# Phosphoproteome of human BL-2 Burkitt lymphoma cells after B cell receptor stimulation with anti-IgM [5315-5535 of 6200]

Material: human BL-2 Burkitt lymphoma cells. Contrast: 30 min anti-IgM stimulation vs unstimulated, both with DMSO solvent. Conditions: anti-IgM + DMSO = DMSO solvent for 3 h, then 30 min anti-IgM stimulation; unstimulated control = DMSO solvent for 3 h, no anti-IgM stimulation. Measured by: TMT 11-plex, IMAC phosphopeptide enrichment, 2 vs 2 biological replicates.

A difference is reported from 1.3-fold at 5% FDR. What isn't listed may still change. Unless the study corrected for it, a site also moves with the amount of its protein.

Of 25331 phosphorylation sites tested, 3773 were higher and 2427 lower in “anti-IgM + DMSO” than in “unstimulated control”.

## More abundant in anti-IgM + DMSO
SCAF4 S656 SR-related and CTD-associated factor 4 [O95104] — 1.5-fold, 2/2 agree
TSC2 S1452 Tuberin [P49815] — 1.5-fold, 2/2 agree
SNX2 T104 Sorting nexin-2 [O60749] — 1.5-fold, 2/2 agree
TMEM263 S77 Transmembrane protein 263 [Q8WUH6] — 1.5-fold, 2/2 agree
SYNRG S786 Synergin gamma [Q9UMZ2] — 1.5-fold, 2/2 agree
EIF4H S193 Eukaryotic translation initiation factor 4H [Q15056] — 1.5-fold, 2/2 agree
BPTF S2724 Nucleosome-remodeling factor subunit BPTF [Q12830] — 1.5-fold, 2/2 agree
BLK Y389 Tyrosine-protein kinase Blk [P51451] — 1.5-fold, 2/2 agree
FGD3 S446 FYVE, RhoGEF and PH domain-containing protein 3 [Q5JSP0] — 1.5-fold, 2/2 agree
RPS6KA5 S750 Ribosomal protein S6 kinase alpha-5 [O75582] — 1.5-fold, 2/2 agree
CARMIL1 S1254 F-actin-uncapping protein LRRC16A [Q5VZK9] — 1.5-fold, 2/2 agree
PPP6R1 S759 Serine/threonine-protein phosphatase 6 regulatory subunit 1 [Q9UPN7] — 1.5-fold, 2/2 agree
NUP155 S992 Nuclear pore complex protein Nup155 [O75694] — 1.5-fold, 2/2 agree
GCSAM Y107 Germinal center-associated signaling and motility protein [Q8N6F7] — 1.5-fold, 2/2 agree
PAPOLG S525 Poly(A) polymerase gamma [Q9BWT3] — 1.5-fold, 2/2 agree
INPPL1 Y1162 Phosphatidylinositol 3,4,5-trisphosphate 5-phosphatase 2 [O15357] — 1.5-fold, 2/2 agree
SRRM2 S1443 Serine/arginine repetitive matrix protein 2 [Q9UQ35] — 1.5-fold, 2/2 agree
RGS14 S338 Regulator of G-protein signaling 14 [O43566] — 1.5-fold, 2/2 agree
PRRC2A T610 Protein PRRC2A [P48634] — 1.5-fold, 2/2 agree
SPEN S1425 Msx2-interacting protein [Q96T58] — 1.5-fold, 2/2 agree
NUP88 S46 Nuclear pore complex protein Nup88 [Q99567] — 1.5-fold, 2/2 agree
SYMPK S494 Symplekin [Q92797] — 1.5-fold, 2/2 agree
NKIRAS2 S180 NF-kappa-B inhibitor-interacting Ras-like protein 2 [Q9NYR9] — 1.5-fold, 2/2 agree
CLASP2 S360 CLIP-associating protein 2 [O75122] — 1.5-fold, 2/2 agree
RNF19A S66 E3 ubiquitin-protein ligase RNF19A [Q9NV58] — 1.5-fold, 2/2 agree
ZSWIM8 S48 and/or S53 Zinc finger SWIM domain-containing protein 8 [A7E2V4] — 1.5-fold, 2/2 agree
ATP1A1 Y10 Sodium/potassium-transporting ATPase subunit alpha-1 [P05023] — 1.5-fold, 2/2 agree
NFKB2 Y39 Nuclear factor NF-kappa-B p100 subunit [Q00653] — 1.5-fold, 2/2 agree
HVCN1 T60 Voltage-gated hydrogen channel 1 [Q96D96] — 1.5-fold, 2/2 agree
WDR91 S323 WD repeat-containing protein 91 [A4D1P6] — 1.5-fold, 2/2 agree
SLC19A1 S499 Reduced folate transporter [P41440] — 1.5-fold, 2/2 agree
URI1 S372 Unconventional prefoldin RPB5 interactor 1 [O94763] — 1.5-fold, 2/2 agree
GNAI2 S207 Guanine nucleotide-binding protein G(i) subunit alpha-2 [P04899] — 1.5-fold, 2/2 agree
PEAK1 S568 Inactive tyrosine-protein kinase PEAK1 [Q9H792] — 1.5-fold, 2/2 agree
BCOR S488 BCL-6 corepressor [Q6W2J9] — 1.5-fold, 2/2 agree
SPRED2 S206 Sprouty-related, EVH1 domain-containing protein 2 [Q7Z698] — 1.5-fold, 2/2 agree
USP15 T237 Ubiquitin carboxyl-terminal hydrolase 15 [Q9Y4E8] — 1.5-fold, 2/2 agree
RBM14 Y645 RNA-binding protein 14 [Q96PK6] — 1.5-fold, 2/2 agree
COBLL1 S344 Cordon-bleu protein-like 1 [Q53SF7] — 1.5-fold, 2/2 agree
PHF3 S1898 PHD finger protein 3 [Q92576] — 1.5-fold, 2/2 agree
LRRFIP1 S618 Leucine-rich repeat flightless-interacting protein 1 [Q32MZ4] — 1.5-fold, 2/2 agree
RHPN2 S652 Rhophilin-2 [Q8IUC4] — 1.5-fold, 2/2 agree
PFN1 S30 Profilin-1 [P07737] — 1.5-fold, 2/2 agree
RCSD1 S123 CapZ-interacting protein [Q6JBY9] — 1.5-fold, 2/2 agree
EIF2A S526 Eukaryotic translation initiation factor 2A [Q9BY44] — 1.5-fold, 2/2 agree
CUEDC2 S110 CUE domain-containing protein 2 [Q9H467] — 1.5-fold, 2/2 agree
MON1A S107 Vacuolar fusion protein MON1 homolog A [Q86VX9] — 1.5-fold, 2/2 agree
MKRN2 S139 E3 ubiquitin-protein ligase makorin-2 [Q9H000] — 1.5-fold, 2/2 agree
HERC1 S2422 Probable E3 ubiquitin-protein ligase HERC1 [Q15751] — 1.5-fold, 2/2 agree
MPRIP S220 and/or S224 Myosin phosphatase Rho-interacting protein [Q6WCQ1] — 1.5-fold, 2/2 agree
WASHC2A S478 WASH complex subunit 2A [Q641Q2] — 1.5-fold, 2/2 agree
CD19 S499 B-lymphocyte antigen CD19 [P15391] — 1.5-fold, 2/2 agree
PARG S133 Poly(ADP-ribose) glycohydrolase [Q86W56] — 1.5-fold, 2/2 agree
VCPIP1 S46 Deubiquitinating protein VCPIP1 [Q96JH7] — 1.5-fold, 2/2 agree
PSMA5 S56 Proteasome subunit alpha type-5 [P28066] — 1.5-fold, 2/2 agree
RELL1 T261 RELT-like protein 1 [Q8IUW5] — 1.5-fold, 2/2 agree
INCENP S263 Inner centromere protein [Q9NQS7] — 1.5-fold, 2/2 agree
DYNC1LI1 S516 Cytoplasmic dynein 1 light intermediate chain 1 [Q9Y6G9] — 1.5-fold, 2/2 agree
KIF2A S135 Kinesin-like protein KIF2A [O00139] — 1.5-fold, 2/2 agree
CHAF1B S458 Chromatin assembly factor 1 subunit B [Q13112] — 1.5-fold, 2/2 agree
TBC1D4 S588 TBC1 domain family member 4 [O60343] — 1.5-fold, 2/2 agree
SPN T341 Leukosialin [P16150] — 1.5-fold, 2/2 agree
CCT6B S528 T-complex protein 1 subunit zeta-2 [Q92526] — 1.5-fold, 2/2 agree
GMIP S385 GEM-interacting protein [Q9P107] — 1.5-fold, 2/2 agree
SNX3 S72 Sorting nexin-3 [O60493] — 1.5-fold, 2/2 agree
KIF5B S917 Kinesin-1 heavy chain [P33176] — 1.5-fold, 2/2 agree
NFATC1 S257 Nuclear factor of activated T-cells, cytoplasmic 1 [O95644] — 1.5-fold, 2/2 agree
RAB14 S180 Ras-related protein Rab-14 [P61106] — 1.5-fold, 2/2 agree
RPS3A Y256 Small ribosomal subunit protein eS1 [P61247] — 1.5-fold, 2/2 agree
USP37 S210 Ubiquitin carboxyl-terminal hydrolase 37 [Q86T82] — 1.5-fold, 2/2 agree
JMJD1C S1748 Probable JmjC domain-containing histone demethylation protein 2C [Q15652] — 1.5-fold, 2/2 agree
CFL1 S24 Cofilin-1 [P23528] — 1.5-fold, 2/2 agree
TACC3 S73 Transforming acidic coiled-coil-containing protein 3 [Q9Y6A5] — 1.5-fold, 2/2 agree
PRKD3 S216 Serine/threonine-protein kinase D3 [O94806] — 1.5-fold, 2/2 agree
DOCK8 S2099 Dedicator of cytokinesis protein 8 [Q8NF50] — 1.5-fold, 2/2 agree
BOD1L1 S2973 Biorientation of chromosomes in cell division protein 1-like 1 [Q8NFC6] — 1.5-fold, 2/2 agree
TRAPPC8 S971 Trafficking protein particle complex subunit 8 [Q9Y2L5] — 1.5-fold, 2/2 agree
EPS15 T779 Epidermal growth factor receptor substrate 15 [P42566] — 1.5-fold, 2/2 agree
JUNB S259 Transcription factor JunB [P17275] — 1.5-fold, 2/2 agree
RAB3IP S266 Rab-3A-interacting protein [Q96QF0] — 1.5-fold, 2/2 agree
ZCCHC2 S422 Zinc finger CCHC domain-containing protein 2 [Q9C0B9] — 1.5-fold, 2/2 agree
RELA S337 Transcription factor p65 [Q04206] — 1.5-fold, 2/2 agree
SGTA T303 Small glutamine-rich tetratricopeptide repeat-containing protein alpha [O43765] — 1.5-fold, 2/2 agree
C2CD5 S250 C2 domain-containing protein 5 [Q86YS7] — 1.5-fold, 2/2 agree
ABCE1 S328 ATP-binding cassette sub-family E member 1 [P61221] — 1.5-fold, 2/2 agree
EIF3C Y881 Eukaryotic translation initiation factor 3 subunit C [Q99613] — 1.5-fold, 2/2 agree
GCSAM S99 Germinal center-associated signaling and motility protein [Q8N6F7] — 1.5-fold, 2/2 agree
LMNB1 S232 Lamin-B1 [P20700] — 1.5-fold, 2/2 agree
TRIM28 T541 Transcription intermediary factor 1-beta [Q13263] — 1.5-fold, 2/2 agree
PHACTR4 S131 Phosphatase and actin regulator 4 [Q8IZ21] — 1.5-fold, 2/2 agree
ZFPM1 S786 Zinc finger protein ZFPM1 [Q8IX07] — 1.5-fold, 2/2 agree
INPP5F S793 Phosphatidylinositide phosphatase SAC2 [Q9Y2H2] — 1.5-fold, 2/2 agree
TRIM28 S489 Transcription intermediary factor 1-beta [Q13263] — 1.5-fold, 2/2 agree
NAP1L4 T58 Nucleosome assembly protein 1-like 4 [Q99733] — 1.5-fold, 2/2 agree
SMARCC1 S573 SWI/SNF complex subunit SMARCC1 [Q92922] — 1.5-fold, 2/2 agree
MRFAP1L2 S18 and/or S21 MORF4 family associated protein 1 like 2 [B2RBV5] — 1.5-fold, 2/2 agree
GCSAM S157 Germinal center-associated signaling and motility protein [Q8N6F7] — 1.5-fold, 2/2 agree
NOB1 S352 RNA-binding protein NOB1 [Q9ULX3] — 1.5-fold, 2/2 agree
TWF1 S322 Twinfilin-1 [Q12792] — 1.5-fold, 2/2 agree
AKAP13 S2563 A-kinase anchor protein 13 [Q12802] — 1.5-fold, 2/2 agree
ANKRD26 S15 Ankyrin repeat domain-containing protein 26 [Q9UPS8] — 1.5-fold, 2/2 agree
SKA3 S152 Spindle and kinetochore-associated protein 3 [Q8IX90] — 1.5-fold, 2/2 agree
ICE1 S1838 Little elongation complex subunit 1 [Q9Y2F5] — 1.5-fold, 2/2 agree
AKAP11 S273 A-kinase anchor protein 11 [Q9UKA4] — 1.5-fold, 2/2 agree
MAPK1 Y187 Mitogen-activated protein kinase 1 [P28482] — 1.5-fold, 2/2 agree
TRMT10B S105 tRNA methyltransferase 10 homolog B [Q6PF06] — 1.5-fold, 2/2 agree
TOM1L2 Y404 TOM1-like protein 2 [Q6ZVM7] — 1.5-fold, 2/2 agree
WEE1 S67 Wee1-like protein kinase [P30291] — 1.5-fold, 2/2 agree
KLHL24 S446 Kelch-like protein 24 [Q6TFL4] — 1.5-fold, 2/2 agree
LY9 S628 T-lymphocyte surface antigen Ly-9 [Q9HBG7] — 1.5-fold, 2/2 agree
EPS15 S814 Epidermal growth factor receptor substrate 15 [P42566] — 1.5-fold, 2/2 agree
PRPSAP2 S240 Phosphoribosyl pyrophosphate synthase-associated protein 2 [O60256] — 1.5-fold, 2/2 agree
PPIP5K2 S1180 Inositol hexakisphosphate and diphosphoinositol-pentakisphosphate kinase 2 [O43314] — 1.5-fold, 2/2 agree
JPT2 S45 Jupiter microtubule associated homolog 2 [Q9H910] — 1.5-fold, 2/2 agree
PARP4 S1236 Protein mono-ADP-ribosyltransferase PARP4 [Q9UKK3] — 1.5-fold, 2/2 agree
RAPGEF5 S212 Rap guanine nucleotide exchange factor 5 [Q92565] — 1.5-fold, 2/2 agree
AATF S478 Protein AATF [Q9NY61] — 1.5-fold, 2/2 agree
ACIN1 S240 Apoptotic chromatin condensation inducer in the nucleus [Q9UKV3] — 1.5-fold, 2/2 agree
OGFR S54 Opioid growth factor receptor [Q9NZT2] — 1.5-fold, 2/2 agree
ROCK1 S1336 Rho-associated protein kinase 1 [Q13464] — 1.5-fold, 2/2 agree
MACF1 S5588 Microtubule-actin cross-linking factor 1, isoforms 1/2/3/4/5 [Q9UPN3-2] — 1.5-fold, 2/2 agree
GEMIN5 S1311 Gem-associated protein 5 [Q8TEQ6] — 1.5-fold, 2/2 agree
BRCA2 T2035 Breast cancer type 2 susceptibility protein [P51587] — 1.5-fold, 2/2 agree
USP37 S628 Ubiquitin carboxyl-terminal hydrolase 37 [Q86T82] — 1.5-fold, 2/2 agree
INPP5D Y944 Phosphatidylinositol 3,4,5-trisphosphate 5-phosphatase 1 [Q92835] — 1.5-fold, 2/2 agree
DOCK7 S452 Dedicator of cytokinesis protein 7 [Q96N67] — 1.5-fold, 2/2 agree
ATRIP S239 ATR-interacting protein [Q8WXE1] — 1.5-fold, 2/2 agree
LMO7 S221 LIM domain only protein 7 [Q8WWI1] — 1.5-fold, 2/2 agree
PEA15 S116 Astrocytic phosphoprotein PEA-15 [Q15121] — 1.5-fold, 2/2 agree
GEMIN8 Y179 Gem-associated protein 8 [Q9NWZ8] — 1.5-fold, 2/2 agree
BOD1L1 S635 Biorientation of chromosomes in cell division protein 1-like 1 [Q8NFC6] — 1.5-fold, 2/2 agree
RPS6KA3 S715 Ribosomal protein S6 kinase alpha-3 [P51812] — 1.5-fold, 2/2 agree
HPS3 S325 BLOC-2 complex member HPS3 [Q969F9] — 1.5-fold, 2/2 agree
USP28 S375 Ubiquitin carboxyl-terminal hydrolase 28 [Q96RU2] — 1.5-fold, 2/2 agree
DNAJB1 Y176 DnaJ homolog subfamily B member 1 [P25685] — 1.5-fold, 2/2 agree
SRP14 T45 Signal recognition particle 14 kDa protein [P37108] — 1.5-fold, 2/2 agree
PFKFB3 S461 6-phosphofructo-2-kinase/fructose-2,6-bisphosphatase 3 [Q16875] — 1.5-fold, 2/2 agree
ZNF511 S230 Zinc finger protein 511 [Q8NB15] — 1.5-fold, 2/2 agree
NSF S739 Vesicle-fusing ATPase [P46459] — 1.5-fold, 2/2 agree
ELF1 S333 ETS-related transcription factor Elf-1 [P32519] — 1.5-fold, 2/2 agree
SSRP1 S647 FACT complex subunit SSRP1 [Q08945] — 1.5-fold, 2/2 agree
UBE2J1 S184 Ubiquitin-conjugating enzyme E2 J1 [Q9Y385] — 1.5-fold, 2/2 agree
S1PR2 S343 Sphingosine 1-phosphate receptor 2 [O95136] — 1.5-fold, 2/2 agree
NCOA6 S2018 Nuclear receptor coactivator 6 [Q14686] — 1.5-fold, 2/2 agree
ZC3H14 S343 Zinc finger CCCH domain-containing protein 14 [Q6PJT7] — 1.5-fold, 2/2 agree
EXOC6 S446 Exocyst complex component 6 [Q8TAG9] — 1.5-fold, 2/2 agree
ARFGEF1 S1079 Brefeldin A-inhibited guanine nucleotide-exchange protein 1 [Q9Y6D6] — 1.5-fold, 2/2 agree
TCF20 S1418 Transcription factor 20 [Q9UGU0] — 1.5-fold, 2/2 agree
BCLAF1 S161 Bcl-2-associated transcription factor 1 [Q9NYF8] — 1.5-fold, 2/2 agree
RRM2B S329 Ribonucleoside-diphosphate reductase subunit M2 B [Q7LG56] — 1.5-fold, 2/2 agree
NUP188 S1717 Nucleoporin NUP188 [Q5SRE5] — 1.5-fold, 2/2 agree
NFATC1 S261 Nuclear factor of activated T-cells, cytoplasmic 1 [O95644] — 1.5-fold, 2/2 agree
TRAPPC12 S182 Trafficking protein particle complex subunit 12 [Q8WVT3] — 1.5-fold, 2/2 agree
CHMP7 S136 Charged multivesicular body protein 7 [Q8WUX9] — 1.5-fold, 2/2 agree
ETS1 T232 Protein C-ets-1 [P14921] — 1.5-fold, 2/2 agree
ZFYVE26 T1105 Zinc finger FYVE domain-containing protein 26 [Q68DK2] — 1.5-fold, 2/2 agree
MAPK9 Y185 Mitogen-activated protein kinase 9 [P45984] — 1.5-fold, 2/2 agree
EPS15 S324 Epidermal growth factor receptor substrate 15 [P42566] — 1.5-fold, 2/2 agree
SLAIN2 S250 SLAIN motif-containing protein 2 [Q9P270] — 1.5-fold, 2/2 agree
SART1 S448 U4/U6.U5 tri-snRNP-associated protein 1 [O43290] — 1.5-fold, 2/2 agree
PRR14 S304 Proline-rich protein 14 [Q9BWN1] — 1.5-fold, 2/2 agree
NFATC2 S221 Nuclear factor of activated T-cells, cytoplasmic 2 [Q13469] — 1.5-fold, 2/2 agree
CHAMP1 S108 Chromosome alignment-maintaining phosphoprotein 1 [Q96JM3] — 1.5-fold, 2/2 agree
PHF3 S1184 PHD finger protein 3 [Q92576] — 1.5-fold, 2/2 agree
PKN2 S583 Serine/threonine-protein kinase N2 [Q16513] — 1.5-fold, 2/2 agree
RPS6KA1 S380 Ribosomal protein S6 kinase alpha-1 [Q15418] — 1.5-fold, 2/2 agree
SLC29A2 S251 Equilibrative nucleoside transporter 2 [Q14542] — 1.5-fold, 2/2 agree
APBB2 T339 Amyloid beta precursor protein binding family B member 2 [Q92870] — 1.5-fold, 2/2 agree
URI1 T492 Unconventional prefoldin RPB5 interactor 1 [O94763] — 1.5-fold, 2/2 agree
EIF3B Y768 Eukaryotic translation initiation factor 3 subunit B [P55884] — 1.5-fold, 2/2 agree
GAPVD1 S746 GTPase-activating protein and VPS9 domain-containing protein 1 [Q14C86] — 1.5-fold, 2/2 agree
AFF4 T336 AF4/FMR2 family member 4 [Q9UHB7] — 1.5-fold, 2/2 agree
ARFGEF1 S1555 Brefeldin A-inhibited guanine nucleotide-exchange protein 1 [Q9Y6D6] — 1.5-fold, 2/2 agree
SYTL2 S301 Synaptotagmin-like protein 2 [Q9HCH5] — 1.5-fold, 2/2 agree
PI4KA S259 Phosphatidylinositol 4-kinase alpha [P42356] — 1.5-fold, 2/2 agree
PPP1R12A S668 Protein phosphatase 1 regulatory subunit 12A [O14974] — 1.5-fold, 2/2 agree
TLN1 Y26 Talin-1 [Q9Y490] — 1.5-fold, 2/2 agree
MIS18BP1 T161 Mis18-binding protein 1 [Q6P0N0] — 1.5-fold, 2/2 agree
CHD6 S1839 Chromodomain-helicase-DNA-binding protein 6 [Q8TD26] — 1.5-fold, 2/2 agree
DHX34 S976 Probable ATP-dependent RNA helicase DHX34 [Q14147] — 1.5-fold, 2/2 agree
KCTD2 S33 BTB/POZ domain-containing protein KCTD2 [Q14681] — 1.5-fold, 2/2 agree
BIRC2 S253 Baculoviral IAP repeat-containing protein 2 [Q13490] — 1.4-fold, 2/2 agree
DOP1B S717 Protein DOP1B [Q9Y3R5] — 1.4-fold, 2/2 agree
TSPYL1 S142 Testis-specific Y-encoded-like protein 1 [Q9H0U9] — 1.4-fold, 2/2 agree
PNN S690 Pinin [Q9H307] — 1.4-fold, 2/2 agree
REEP4 S150 Receptor expression-enhancing protein 4 [Q9H6H4] — 1.4-fold, 2/2 agree
PALM2AKAP2 S1009 PALM2-AKAP2 fusion protein [Q9Y2D5] — 1.4-fold, 2/2 agree
ARID1A S1755 AT-rich interactive domain-containing protein 1A [O14497] — 1.4-fold, 2/2 agree
SLC1A4 S502 Neutral amino acid transporter A [P43007] — 1.4-fold, 2/2 agree
PDLIM2 S197 PDZ and LIM domain protein 2 [Q96JY6] — 1.4-fold, 2/2 agree
HCK T36 Tyrosine-protein kinase HCK [P08631] — 1.4-fold, 2/2 agree
RFTN1 S250 Raftlin [Q14699] — 1.4-fold, 2/2 agree
EPRS1 Y690 Bifunctional glutamate/proline--tRNA ligase [P07814] — 1.4-fold, 2/2 agree
MS4A1 T11 B-lymphocyte antigen CD20 [P11836] — 1.4-fold, 2/2 agree
TEX2 T269 Testis-expressed protein 2 [Q8IWB9] — 1.4-fold, 2/2 agree
BABAM1 S29 BRISC and BRCA1-A complex member 1 [Q9NWV8] — 1.4-fold, 2/2 agree
KDM5A S1423 Lysine-specific demethylase 5A [P29375] — 1.4-fold, 2/2 agree
LRRC8A S217 Volume-regulated anion channel subunit LRRC8A [Q8IWT6] — 1.4-fold, 2/2 agree
GTF2I S722 General transcription factor II-I [P78347] — 1.4-fold, 2/2 agree
EPS15L1 S229 Epidermal growth factor receptor substrate 15-like 1 [Q9UBC2] — 1.4-fold, 2/2 agree
ASPM S14 Abnormal spindle-like microcephaly-associated protein [Q8IZT6] — 1.4-fold, 2/2 agree
TBC1D9B S407 TBC1 domain family member 9B [Q66K14] — 1.4-fold, 2/2 agree
CEP78 S676 Centrosomal protein of 78 kDa [Q5JTW2] — 1.4-fold, 2/2 agree
DTX1 S304 E3 ubiquitin-protein ligase DTX1 [Q86Y01] — 1.4-fold, 2/2 agree
MAP4K1 S326 Mitogen-activated protein kinase kinase kinase kinase 1 [Q92918] — 1.4-fold, 2/2 agree
DOCK11 S1225 Dedicator of cytokinesis protein 11 [Q5JSL3] — 1.4-fold, 2/2 agree
LIME1 T56 Lck-interacting transmembrane adapter 1 [Q9H400] — 1.4-fold, 2/2 agree
CREM S271 cAMP-responsive element modulator [Q03060] — 1.4-fold, 2/2 agree
CIT S1432 Citron Rho-interacting kinase [O14578] — 1.4-fold, 2/2 agree
BCL9 S107 B-cell CLL/lymphoma 9 protein [O00512] — 1.4-fold, 2/2 agree
EML4 Y226 Echinoderm microtubule-associated protein-like 4 [Q9HC35] — 1.4-fold, 2/2 agree
MVB12A S195 Multivesicular body subunit 12A [Q96EY5] — 1.4-fold, 2/2 agree
PPP1R18 S490 Phostensin [Q6NYC8] — 1.4-fold, 2/2 agree
SRP72 T618 Signal recognition particle subunit SRP72 [O76094] — 1.4-fold, 2/2 agree
DDX3Y S101 ATP-dependent RNA helicase DDX3Y [O15523] — 1.4-fold, 2/2 agree
CFAP298 Y264 Cilia- and flagella-associated protein 298 [P57076] — 1.4-fold, 2/2 agree
ZFP36 S93 mRNA decay activator protein ZFP36 [P26651] — 1.4-fold, 2/2 agree
TIAM1 S1534 Rho guanine nucleotide exchange factor TIAM1 [Q13009] — 1.4-fold, 2/2 agree
RAD18 S103 E3 ubiquitin-protein ligase RAD18 [Q9NS91] — 1.4-fold, 2/2 agree
ZDHHC5 S398 Palmitoyltransferase ZDHHC5 [Q9C0B5] — 1.4-fold, 2/2 agree
DDX3Y S592 ATP-dependent RNA helicase DDX3Y [O15523] — 1.4-fold, 2/2 agree